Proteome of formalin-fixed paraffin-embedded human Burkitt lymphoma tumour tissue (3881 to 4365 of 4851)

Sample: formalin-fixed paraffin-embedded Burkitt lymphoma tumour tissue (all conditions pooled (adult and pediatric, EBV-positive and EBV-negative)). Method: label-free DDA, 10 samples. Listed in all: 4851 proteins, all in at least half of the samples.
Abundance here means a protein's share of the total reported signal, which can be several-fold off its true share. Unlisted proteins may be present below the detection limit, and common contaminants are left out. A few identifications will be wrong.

- CDCA7 [Q9BWT1] | 8.6 ppm
- MPHOSPH6 [Q99547] | 8.6 ppm
- NRBP1 [Q9UHY1] | 8.6 ppm
- THEM6 [Q8WUY1] | 8.5 ppm
- NDUFC2 [O95298] | 8.5 ppm
- HIRA [P54198] | 8.5 ppm
- MFF [Q9GZY8] | 8.5 ppm
- RBMX2 [Q9Y388] | 8.5 ppm
- SYTL1 [Q8IYJ3] | 8.5 ppm
- UBXN4 [Q92575] | 8.5 ppm
- ARMCX3 [Q9UH62] | 8.5 ppm
- LGMN [Q99538] | 8.5 ppm
- TBRG4 [Q969Z0] | 8.5 ppm
- MYH2 [Q9UKX2] | 8.5 ppm
- ALDH1A3 [P47895] | 8.5 ppm
- GUCY1A1 [Q02108] | 8.5 ppm
- CASC3 [O15234] | 8.4 ppm
- INTS6 [Q9UL03] | 8.4 ppm
- EML2 [O95834] | 8.4 ppm
- AIDA [Q96BJ3] | 8.4 ppm
- PGM3 [O95394] | 8.4 ppm
- SPR [P35270] | 8.4 ppm
- NSMCE1 [Q8WV22] | 8.4 ppm
- PLXND1 [Q9Y4D7] | 8.4 ppm
- KANSL3 [Q9P2N6] | 8.3 ppm
- MAK16 [Q9BXY0] | 8.3 ppm
- CPM [P14384] | 8.3 ppm
- QSOX2 [Q6ZRP7] | 8.3 ppm
- DHRS7B [Q6IAN0] | 8.3 ppm
- NIPSNAP3A [Q9UFN0] | 8.3 ppm
- ISG15 [P05161] | 8.3 ppm
- MIDEAS [Q6PJG2] | 8.3 ppm
- LACTB [P83111] | 8.2 ppm
- APOBEC3C [Q9NRW3] | 8.2 ppm
- EXOSC3 [Q9NQT5] | 8.2 ppm
- ARFIP2 [P53365] | 8.2 ppm
- FHL2 [Q14192] | 8.2 ppm
- MLF2 [Q15773] | 8.2 ppm
- LENG8 [Q96PV6] | 8.2 ppm
- MTX2 [O75431] | 8.2 ppm
- SMARCAD1 [Q9H4L7] | 8.2 ppm
- PMF1 [Q6P1K2] | 8.2 ppm
- MARS2 [Q96GW9] | 8.2 ppm
- C8G [P07360] | 8.2 ppm
- CERT1 [Q9Y5P4] | 8.1 ppm
- ARIH1 [Q9Y4X5] | 8.1 ppm
- MAP2K7 [O14733] | 8.1 ppm
- MFN2 [O95140] | 8.1 ppm
- CPSF4 [O95639] | 8.1 ppm
- NSL1 [Q96IY1] | 8.1 ppm
- AKAP8L [Q9ULX6] | 8.1 ppm
- MEF2C [Q06413] | 8.1 ppm
- FAHD1 [Q6P587] | 8.1 ppm
- ATPAF2 [Q8N5M1] | 8.1 ppm
- FBXO4 [Q9UKT5] | 8.1 ppm
- THAP11 [Q96EK4] | 8.1 ppm
- FUT8 [Q9BYC5] | 8.1 ppm
- HCK [P08631] | 8.1 ppm
- GOLPH3 [Q9H4A6] | 8.1 ppm
- NDE1 [Q9NXR1] | 8.1 ppm
- HTRA2 [O43464] | 8.1 ppm
- ATAD3B [Q5T9A4] | 8.1 ppm
- PIGT [Q969N2] | 8.1 ppm
- ARFGEF2 [Q9Y6D5] | 8 ppm
- TBCC [Q15814] | 8 ppm
- UBXN6 [Q9BZV1] | 8 ppm
- GPALPP1 [Q8IXQ4] | 8 ppm
- COQ5 [Q5HYK3] | 8 ppm
- DHX40 [Q8IX18] | 8 ppm
- GLE1 [Q53GS7] | 8 ppm
- CTSA [P10619] | 8 ppm
- AFG2A [Q8NB90] | 8 ppm
- FKBP7 [Q9Y680] | 8 ppm
- ASS1 [P00966] | 8 ppm
- NUDT3 [O95989] | 8 ppm
- CYP2S1 [Q96SQ9] | 8 ppm
- SOD3 [P08294] | 8 ppm
- HCFC2 [Q9Y5Z7] | 7.9 ppm
- WDR4 [P57081] | 7.9 ppm
- NFU1 [Q9UMS0] | 7.9 ppm
- GCSAM [Q8N6F7] | 7.9 ppm
- CD84 [Q9UIB8] | 7.9 ppm
- CCDC93 [Q567U6] | 7.9 ppm
- CLEC3B [P05452] | 7.9 ppm
- COG6 [Q9Y2V7] | 7.9 ppm
- TBC1D10A [Q9BXI6] | 7.9 ppm
- ELP6 [Q0PNE2] | 7.9 ppm
- TNFAIP8L2 [Q6P589] | 7.9 ppm
- GLRX [P35754] | 7.9 ppm
- MBD4 [O95243] | 7.9 ppm
- HSPA13 [P48723] | 7.8 ppm
- USP3 [Q9Y6I4] | 7.8 ppm
- THBS4 [P35443] | 7.8 ppm
- FLAD1 [Q8NFF5] | 7.8 ppm
- RGS10 [O43665] | 7.8 ppm
- UBE3C [Q15386] | 7.8 ppm
- HINT3 [Q9NQE9] | 7.8 ppm
- PPP1R21 [Q6ZMI0] | 7.8 ppm
- TIMM21 [Q9BVV7] | 7.8 ppm
- MPZL1 [O95297] | 7.8 ppm
- ABCD1 [P33897] | 7.8 ppm
- STRIP1 [Q5VSL9] | 7.8 ppm
- USP4 [Q13107] | 7.8 ppm
- MPC2 [O95563] | 7.8 ppm
- AKR7A3 [O95154] | 7.7 ppm
- CLCN7 [P51798] | 7.7 ppm
- RNGTT [O60942] | 7.7 ppm
- SNX9 [Q9Y5X1] | 7.7 ppm
- BUB1B [O60566] | 7.7 ppm
- PLCL2 [Q9UPR0] | 7.7 ppm
- BCS1L [Q9Y276] | 7.7 ppm
- SMG5 [Q9UPR3] | 7.7 ppm
- TBC1D13 [Q9NVG8] | 7.7 ppm
- CHD2 [O14647] | 7.6 ppm
- ORC4 [O43929] | 7.6 ppm
- MAST1 [Q9Y2H9] | 7.6 ppm
- GOSR1 [O95249] | 7.6 ppm
- RIOK1 [Q9BRS2] | 7.6 ppm
- SLC35B2 [Q8TB61] | 7.6 ppm
- PAGR1 [Q9BTK6] | 7.6 ppm
- CDS2 [O95674] | 7.6 ppm
- AACS [Q86V21] | 7.6 ppm
- BAG1 [Q99933] | 7.6 ppm
- TMEM256 [Q8N2U0] | 7.6 ppm
- ELOVL5 [Q9NYP7] | 7.5 ppm
- TUBGCP6 [Q96RT7] | 7.5 ppm
- HARS2 [P49590] | 7.5 ppm
- BST1 [Q10588] | 7.5 ppm
- PQBP1 [O60828] | 7.5 ppm
- TXNL4A [P83876] | 7.5 ppm
- PPT1 [P50897] | 7.5 ppm
- IVNS1ABP [Q9Y6Y0] | 7.5 ppm
- HSPB8 [Q9UJY1] | 7.4 ppm
- CPQ [Q9Y646] | 7.4 ppm
- GNG2 [P59768] | 7.4 ppm
- INTS2 [Q9H0H0] | 7.4 ppm
- LRRC7 [Q96NW7] | 7.4 ppm
- NMI [Q13287] | 7.4 ppm
- MRPL11 [Q9Y3B7] | 7.4 ppm
- YIPF4 [Q9BSR8] | 7.4 ppm
- TIA1 [P31483] | 7.4 ppm
- PDF [Q9HBH1] | 7.4 ppm
- MRPL46 [Q9H2W6] | 7.4 ppm
- PLA2G15 [Q8NCC3] | 7.4 ppm
- GLMN [Q92990] | 7.4 ppm
- NADK2 [Q4G0N4] | 7.4 ppm
- L2HGDH [Q9H9P8] | 7.4 ppm
- TRAPPC11 [Q7Z392] | 7.4 ppm
- ST6GAL1 [P15907] | 7.3 ppm
- COG8 [Q96MW5] | 7.3 ppm
- COMMD9 [Q9P000] | 7.3 ppm
- KMT2A [Q03164] | 7.3 ppm
- NUCB2 [P80303] | 7.3 ppm
- NDUFS4 [O43181] | 7.3 ppm
- MTM1 [Q13496] | 7.3 ppm
- SERPINB5 [P36952] | 7.3 ppm
- MZT2B [Q6NZ67] | 7.3 ppm
- FAM32A [Q9Y421] | 7.3 ppm
- FLYWCH2 [Q96CP2] | 7.2 ppm
- DUS1L [Q6P1R4] | 7.2 ppm
- MAGOHB [Q96A72] | 7.2 ppm
- WDR7 [Q9Y4E6] | 7.2 ppm
- SHOC2 [Q9UQ13] | 7.2 ppm
- LIPE [Q05469] | 7.2 ppm
- SGSH [P51688] | 7.2 ppm
- GOLIM4 [O00461] | 7.2 ppm
- MED17 [Q9NVC6] | 7.2 ppm
- MARCHF5 [Q9NX47] | 7.2 ppm
- SETD2 [Q9BYW2] | 7.2 ppm
- CBX8 [Q9HC52] | 7.2 ppm
- DOCK10 [Q96BY6] | 7.2 ppm
- ACOX1 [Q15067] | 7.2 ppm
- NADSYN1 [Q6IA69] | 7.2 ppm
- MMAB [Q96EY8] | 7.2 ppm
- NSA2 [O95478] | 7.2 ppm
- MAX [P61244] | 7.1 ppm
- DMAP1 [Q9NPF5] | 7.1 ppm
- MOSPD2 [Q8NHP6] | 7.1 ppm
- PRPF38B [Q5VTL8] | 7.1 ppm
- RPP30 [P78346] | 7.1 ppm
- BCR [P11274] | 7.1 ppm
- POLB [P06746] | 7.1 ppm
- GTF3C3 [Q9Y5Q9] | 7.1 ppm
- MPHOSPH8 [Q99549] | 7.1 ppm
- NDUFAF1 [Q9Y375] | 7.1 ppm
- CPN2 [P22792] | 7 ppm
- CDK16 [Q00536] | 7 ppm
- CENPC [Q03188] | 7 ppm
- CD55 [P08174] | 7 ppm
- TUBGCP4 [Q9UGJ1] | 7 ppm
- GNAQ [P50148] | 7 ppm
- SPRYD4 [Q8WW59] | 7 ppm
- NEPRO [Q6NW34] | 7 ppm
- IPO11 [Q9UI26] | 7 ppm
- CARD16 [Q5EG05] | 7 ppm
- INPP5B [P32019] | 7 ppm
- PTPN12 [Q05209] | 7 ppm
- ATRX [P46100] | 7 ppm
- GATD1 [Q8NB37] | 7 ppm
- AGAP2 [Q99490] | 6.9 ppm
- ZMIZ2 [Q8NF64] | 6.9 ppm
- JMJD6 [Q6NYC1] | 6.9 ppm
- EIPR1 [Q53HC9] | 6.9 ppm
- DAAM1 [Q9Y4D1] | 6.9 ppm
- POFUT1 [Q9H488] | 6.9 ppm
- MUC6 [Q6W4X9] | 6.9 ppm
- HID1 [Q8IV36] | 6.9 ppm
- SCAF4 [O95104] | 6.9 ppm
- FHIP2A [Q5W0V3] | 6.9 ppm
- PIK3C3 [Q8NEB9] | 6.8 ppm
- PUDP [Q08623] | 6.8 ppm
- CHMP5 [Q9NZZ3] | 6.8 ppm
- C2CD5 [Q86YS7] | 6.8 ppm
- KLHDC4 [Q8TBB5] | 6.8 ppm
- RPS19BP1 [Q86WX3] | 6.8 ppm
- CAPNS2 [Q96L46] | 6.8 ppm
- AFG2B [Q9BVQ7] | 6.8 ppm
- PCBD1 [P61457] | 6.7 ppm
- MTPAP [Q9NVV4] | 6.7 ppm
- FAM98A [Q8NCA5] | 6.7 ppm
- CDKAL1 [Q5VV42] | 6.7 ppm
- ERCC4 [Q92889] | 6.7 ppm
- SRC [P12931] | 6.7 ppm
- TOX4 [O94842] | 6.7 ppm
- ZNF148 [Q9UQR1] | 6.7 ppm
- EPM2AIP1 [Q7L775] | 6.6 ppm
- TBC1D4 [O60343] | 6.6 ppm
- BCL2L13 [Q9BXK5] | 6.6 ppm
- PDLIM4 [P50479] | 6.6 ppm
- CAVIN2 [O95810] | 6.6 ppm
- AFM [P43652] | 6.6 ppm
- DCAF7 [P61962] | 6.6 ppm
- MOV10 [Q9HCE1] | 6.6 ppm
- HSPB7 [Q9UBY9] | 6.6 ppm
- IFIT1 [P09914] | 6.6 ppm
- SCML2 [Q9UQR0] | 6.6 ppm
- SLC44A1 [Q8WWI5] | 6.5 ppm
- PEX3 [P56589] | 6.5 ppm
- EARS2 [Q5JPH6] | 6.5 ppm
- AGO1 [Q9UL18] | 6.5 ppm
- PARP12 [Q9H0J9] | 6.5 ppm
- WDR89 [Q96FK6] | 6.4 ppm
- ARRB2 [P32121] | 6.4 ppm
- SEMA4D [Q92854] | 6.4 ppm
- MGLL [Q99685] | 6.4 ppm
- PPP4R1 [Q8TF05] | 6.4 ppm
- PLD4 [Q96BZ4] | 6.4 ppm
- FN3KRP [Q9HA64] | 6.4 ppm
- MRPL44 [Q9H9J2] | 6.4 ppm
- AAR2 [Q9Y312] | 6.4 ppm
- PFKFB2 [O60825] | 6.4 ppm
- SPARC [P09486] | 6.4 ppm
- FAM120C [Q9NX05] | 6.3 ppm
- STX5 [Q13190] | 6.3 ppm
- CAMK2G [Q13555] | 6.3 ppm
- MYEF2 [Q9P2K5] | 6.3 ppm
- RBP4 [P02753] | 6.3 ppm
- NEXN [Q0ZGT2] | 6.3 ppm
- DSN1 [Q9H410] | 6.3 ppm
- COL5A2 [P05997] | 6.3 ppm
- TACO1 [Q9BSH4] | 6.3 ppm
- TBC1D22A [Q8WUA7] | 6.3 ppm
- ALOX15 [P16050] | 6.2 ppm
- LANCL2 [Q9NS86] | 6.2 ppm
- MSRA [Q9UJ68] | 6.2 ppm
- NOP16 [Q9Y3C1] | 6.2 ppm
- S100A12 [P80511] | 6.2 ppm
- PMS2 [P54278] | 6.2 ppm
- YIPF3 [Q9GZM5] | 6.2 ppm
- EBF1 [Q9UH73] | 6.2 ppm
- GOPC [Q9HD26] | 6.2 ppm
- HPS5 [Q9UPZ3] | 6.2 ppm
- INTS4 [Q96HW7] | 6.2 ppm
- MAP2K4 [P45985] | 6.2 ppm
- HSP90AA4P [Q58FG1] | 6.2 ppm
- NBEAL2 [Q6ZNJ1] | 6.2 ppm
- SIRT1 [Q96EB6] | 6.1 ppm
- BAK1 [Q16611] | 6.1 ppm
- REPIN1 [Q9BWE0] | 6.1 ppm
- XPO4 [Q9C0E2] | 6.1 ppm
- ARHGEF7 [Q14155] | 6.1 ppm
- POMP [Q9Y244] | 6.1 ppm
- MED6 [O75586] | 6.1 ppm
- TFAP4 [Q01664] | 6.1 ppm
- XRN1 [Q8IZH2] | 6 ppm
- GTPBP10 [A4D1E9] | 6 ppm
- B4GALT1 [P15291] | 6 ppm
- LHPP [Q9H008] | 6 ppm
- DOCK7 [Q96N67] | 6 ppm
- KIAA2013 [Q8IYS2] | 6 ppm
- DNM3 [Q9UQ16] | 6 ppm
- PGK2 [P07205] | 6 ppm
- RNF181 [Q9P0P0] | 6 ppm
- CSNK1D [P48730] | 6 ppm
- POF1B [Q8WVV4] | 5.9 ppm
- PPFIBP2 [Q8ND30] | 5.9 ppm
- ODF2 [Q5BJF6] | 5.9 ppm
- RBMXL1 [Q96E39] | 5.9 ppm
- RDH11 [Q8TC12] | 5.9 ppm
- EXOC7 [Q9UPT5] | 5.9 ppm
- SLC30A7 [Q8NEW0] | 5.9 ppm
- SH2D1A [O60880] | 5.9 ppm
- ALG1 [Q9BT22] | 5.9 ppm
- H1-1 [Q02539] | 5.9 ppm
- RBM47 [A0AV96] | 5.9 ppm
- SEL1L [Q9UBV2] | 5.9 ppm
- ICAM2 [P13598] | 5.9 ppm
- TMEM11 [P17152] | 5.9 ppm
- URI1 [O94763] | 5.8 ppm
- PPP1R10 [Q96QC0] | 5.8 ppm
- POGLUT1 [Q8NBL1] | 5.8 ppm
- UBE4B [O95155] | 5.8 ppm
- BLOC1S4 [Q9NUP1] | 5.8 ppm
- HS1BP3 [Q53T59] | 5.8 ppm
- MOB2 [Q70IA6] | 5.8 ppm
- GNE [Q9Y223] | 5.8 ppm
- C7 [P10643] | 5.8 ppm
- RAI14 [Q9P0K7] | 5.7 ppm
- RIOX2 [Q8IUF8] | 5.7 ppm
- WASF1 [Q92558] | 5.7 ppm
- GMEB1 [Q9Y692] | 5.7 ppm
- ZNF644 [Q9H582] | 5.7 ppm
- FUCA2 [Q9BTY2] | 5.7 ppm
- RBL1 [P28749] | 5.7 ppm
- FNTB [P49356] | 5.7 ppm
- SNX20 [Q7Z614] | 5.7 ppm
- KEAP1 [Q14145] | 5.6 ppm
- YRDC [Q86U90] | 5.6 ppm
- LIN9 [Q5TKA1] | 5.6 ppm
- LRRC8A [Q8IWT6] | 5.6 ppm
- TRIP10 [Q15642] | 5.6 ppm
- HIBADH [P31937] | 5.6 ppm
- ELOA [Q14241] | 5.6 ppm
- SNX8 [Q9Y5X2] | 5.6 ppm
- HLA-DOA [P06340] | 5.5 ppm
- PCCA [P05165] | 5.5 ppm
- TPPP3 [Q9BW30] | 5.5 ppm
- LIG4 [P49917] | 5.5 ppm
- ASAP1 [Q9ULH1] | 5.5 ppm
- EFR3A [Q14156] | 5.5 ppm
- RPP38 [P78345] | 5.5 ppm
- PTPRE [P23469] | 5.5 ppm
- UBA5 [Q9GZZ9] | 5.5 ppm
- METTL17 [Q9H7H0] | 5.5 ppm
- GTF2H4 [Q92759] | 5.5 ppm
- WRAP73 [Q9P2S5] | 5.4 ppm
- KHDC4 [Q7Z7F0] | 5.4 ppm
- FXN [Q16595] | 5.4 ppm
- SLC27A1 [Q6PCB7] | 5.4 ppm
- ZMYND8 [Q9ULU4] | 5.4 ppm
- POTEKP [Q9BYX7] | 5.4 ppm
- IGHA2 [P01877] | 5.4 ppm
- CTSL [P07711] | 5.4 ppm
- ARFGAP3 [Q9NP61] | 5.4 ppm
- VPS41 [P49754] | 5.4 ppm
- CC2D1B [Q5T0F9] | 5.4 ppm
- NAT1 [P18440] | 5.4 ppm
- PAK1 [Q13153] | 5.3 ppm
- IQSEC1 [Q6DN90] | 5.3 ppm
- ZNHIT2 [Q9UHR6] | 5.3 ppm
- GTF2E2 [P29084] | 5.3 ppm
- ESPL1 [Q14674] | 5.3 ppm
- ARSB [P15848] | 5.3 ppm
- USP28 [Q96RU2] | 5.3 ppm
- CAMK1D [Q8IU85] | 5.3 ppm
- ZNF24 [P17028] | 5.3 ppm
- MRPL35 [Q9NZE8] | 5.3 ppm
- SPIN1 [Q9Y657] | 5.2 ppm
- PRRC1 [Q96M27] | 5.2 ppm
- SAMD9 [Q5K651] | 5.2 ppm
- FGL2 [Q14314] | 5.2 ppm
- PIGR [P01833] | 5.2 ppm
- FASTKD2 [Q9NYY8] | 5.2 ppm
- UPP1 [Q16831] | 5.2 ppm
- TUT1 [Q9H6E5] | 5.2 ppm
- RPP25L [Q8N5L8] | 5.2 ppm
- ZBED1 [O96006] | 5.2 ppm
- NCAPD3 [P42695] | 5.2 ppm
- RABEP2 [Q9H5N1] | 5.2 ppm
- NXN [Q6DKJ4] | 5.2 ppm
- IAH1 [Q2TAA2] | 5.2 ppm
- PHC2 [Q8IXK0] | 5.2 ppm
- GOLM1 [Q8NBJ4] | 5.1 ppm
- DNAJB4 [Q9UDY4] | 5.1 ppm
- CASP4 [P49662] | 5.1 ppm
- BCL6 [P41182] | 5.1 ppm
- NSMCE2 [Q96MF7] | 5.1 ppm
- PIK3C2B [O00750] | 5.1 ppm
- AAMDC [Q9H7C9] | 5.1 ppm
- CDCA7L [Q96GN5] | 5.1 ppm
- UBAC1 [Q9BSL1] | 5.1 ppm
- CRIP2 [P52943] | 5.1 ppm
- WDR37 [Q9Y2I8] | 5.1 ppm
- NDC1 [Q9BTX1] | 5.1 ppm
- DTX3L [Q8TDB6] | 5 ppm
- CKAP2 [Q8WWK9] | 5 ppm
- TAF2 [Q6P1X5] | 5 ppm
- MMRN1 [Q13201] | 5 ppm
- QPCTL [Q9NXS2] | 5 ppm
- ALG2 [Q9H553] | 5 ppm
- TFB2M [Q9H5Q4] | 5 ppm
- GRK6 [P43250] | 4.9 ppm
- THOC7 [Q6I9Y2] | 4.9 ppm
- DHX57 [Q6P158] | 4.9 ppm
- STUB1 [Q9UNE7] | 4.9 ppm
- MKRN2 [Q9H000] | 4.9 ppm
- AP1S3 [Q96PC3] | 4.9 ppm
- SKP2 [Q13309] | 4.9 ppm
- DNPH1 [O43598] | 4.9 ppm
- LSM2 [Q9Y333] | 4.9 ppm
- DHRS1 [Q96LJ7] | 4.9 ppm
- RXRB [P28702] | 4.9 ppm
- BOLA1 [Q9Y3E2] | 4.9 ppm
- DHX34 [Q14147] | 4.8 ppm
- MRPL10 [Q7Z7H8] | 4.8 ppm
- PARP10 [Q53GL7] | 4.8 ppm
- INTS5 [Q6P9B9] | 4.8 ppm
- CBLL1 [Q75N03] | 4.8 ppm
- GGA1 [Q9UJY5] | 4.8 ppm
- ATXN2 [Q99700] | 4.8 ppm
- WIPI2 [Q9Y4P8] | 4.8 ppm
- CEP43 [O95684] | 4.8 ppm
- RAB11FIP1 [Q6WKZ4] | 4.8 ppm
- DDAH1 [O94760] | 4.8 ppm
- HDAC6 [Q9UBN7] | 4.8 ppm
- PTGIS [Q16647] | 4.7 ppm
- SNRNP27 [Q8WVK2] | 4.7 ppm
- PLOD2 [O00469] | 4.7 ppm
- ARRDC1 [Q8N5I2] | 4.7 ppm
- LRG1 [P02750] | 4.7 ppm
- SLC25A46 [Q96AG3] | 4.7 ppm
- TRAFD1 [O14545] | 4.7 ppm
- MYH7B [A7E2Y1] | 4.7 ppm
- PPP3CC [P48454] | 4.7 ppm
- COMMD6 [Q7Z4G1] | 4.7 ppm
- TIMMDC1 [Q9NPL8] | 4.7 ppm
- EIF5A2 [Q9GZV4] | 4.6 ppm
- PLXNA1 [Q9UIW2] | 4.6 ppm
- RMDN1 [Q96DB5] | 4.6 ppm
- GLTP [Q9NZD2] | 4.6 ppm
- XPO6 [Q96QU8] | 4.6 ppm
- SLC4A7 [Q9Y6M7] | 4.6 ppm
- AGPAT3 [Q9NRZ7] | 4.6 ppm
- IRF5 [Q13568] | 4.6 ppm
- MAPK9 [P45984] | 4.6 ppm
- GCFC2 [P16383] | 4.6 ppm
- RBP1 [P09455] | 4.6 ppm
- PIAS1 [O75925] | 4.6 ppm
- C8B [P07358] | 4.6 ppm
- ITPR3 [Q14573] | 4.6 ppm
- EVI2B [P34910] | 4.6 ppm
- CWF19L2 [Q2TBE0] | 4.6 ppm
- TRAPPC12 [Q8WVT3] | 4.5 ppm
- SUN1 [O94901] | 4.5 ppm
- AHNAK2 [Q8IVF2] | 4.5 ppm
- PRMT6 [Q96LA8] | 4.5 ppm
- CORO2B [Q9UQ03] | 4.5 ppm
- RAPGEF1 [Q13905] | 4.5 ppm
- TFEB [P19484] | 4.5 ppm
- FCF1 [Q9Y324] | 4.5 ppm
- SCFD2 [Q8WU76] | 4.5 ppm
- FOCAD [Q5VW36] | 4.5 ppm
- CLPTM1L [Q96KA5] | 4.5 ppm
- TATDN1 [Q6P1N9] | 4.5 ppm
- SLAMF6 [Q96DU3] | 4.5 ppm
- PIAS4 [Q8N2W9] | 4.4 ppm
- LIMK1 [P53667] | 4.4 ppm
- IGHV3-49 [A0A0A0MS15] | 4.4 ppm
- DOK2 [O60496] | 4.4 ppm
- DDX60 [Q8IY21] | 4.4 ppm
- RNF14 [Q9UBS8] | 4.4 ppm
- C19orf25 [Q9UFG5] | 4.4 ppm
- MFNG [O00587] | 4.4 ppm
- VWA1 [Q6PCB0] | 4.4 ppm
- BCL10 [O95999] | 4.4 ppm
- SHPK [Q9UHJ6] | 4.4 ppm
- ISG20L2 [Q9H9L3] | 4.3 ppm
- UQCC3 [Q6UW78] | 4.3 ppm
- DOCK11 [Q5JSL3] | 4.3 ppm
- FLI1 [Q01543] | 4.3 ppm
- CAB39L [Q9H9S4] | 4.3 ppm
- CFL2 [Q9Y281] | 4.3 ppm
- EXOG [Q9Y2C4] | 4.3 ppm
- BPIFB2 [Q8N4F0] | 4.3 ppm
- FMR1 [Q06787] | 4.3 ppm